## Amuc_1941 (Adenylosuccinate lyase), Akkermansia muciniphila

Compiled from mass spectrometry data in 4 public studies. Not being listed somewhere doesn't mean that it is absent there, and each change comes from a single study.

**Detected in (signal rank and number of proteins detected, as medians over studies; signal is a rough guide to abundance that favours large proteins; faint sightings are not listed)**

cultured cells	#280 of 1100 (2 studies, 260 to 300)

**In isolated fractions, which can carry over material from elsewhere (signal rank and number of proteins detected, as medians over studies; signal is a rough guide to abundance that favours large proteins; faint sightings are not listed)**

cultured cells, EV-free supernatant	#130 of 1000 (1 study)

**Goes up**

feces of gnotobiotic mice colonized with Bacteroides caecimuris; added Akkermansia muciniphila vs Bacteroides caecimuris alone, in Hsp60-deleted mice: quantified only in Hsp60 deletion, +Akkermansia (n=6)

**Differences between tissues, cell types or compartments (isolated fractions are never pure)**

secreted fractions of Akkermansia muciniphila culture medium; extracellular vesicles vs EV-free supernatant: 38-fold lower (n=3)